ahpC (Alkyl hydroperoxide reductase C) in Helicobacter pylori

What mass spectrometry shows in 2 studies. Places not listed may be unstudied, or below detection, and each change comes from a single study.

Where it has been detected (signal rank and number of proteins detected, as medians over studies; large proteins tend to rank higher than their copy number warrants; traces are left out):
cultured cells [no. 2 of 1100 (2 studies, 2 to 3)]

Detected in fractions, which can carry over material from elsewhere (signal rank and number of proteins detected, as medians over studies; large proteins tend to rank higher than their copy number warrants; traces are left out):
cultured cells, shaving supernatant [no. 4 of 800 (1 study)]

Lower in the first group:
trypsin shaving vs no trypsin, 10 min, unfixed cells [shaving supernatant of live Helicobacter pylori strain J99 cells]: 1.8× (n=4)
trypsin shaving vs no trypsin, 20 min, unfixed cells [shaving supernatant of live Helicobacter pylori strain J99 cells]: 1.5× (n=4)
trypsin shaving vs no trypsin, 30 min, unfixed cells [shaving supernatant of live Helicobacter pylori strain J99 cells]: 2× (n=4)